# Danio rerio Ccdc6a protein (ccdc6a) [Q7ZUC4]

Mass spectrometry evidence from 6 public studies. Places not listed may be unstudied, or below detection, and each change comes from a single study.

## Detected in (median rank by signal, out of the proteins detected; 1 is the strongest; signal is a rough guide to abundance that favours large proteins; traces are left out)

- sperm — no. 1300 of 4700 (1 study)
- embryo — no. 1600 of 3800 (1 study)
- PAC2 cells — no. 2200 of 6400 (1 study)
- atrium — no. 2300 of 5300 (1 study)
- ventricle — no. 2400 of 5000 (1 study)
- liver — no. 2700 of 5200 (1 study)
- larval trunk — no. 2900 of 5700 (1 study)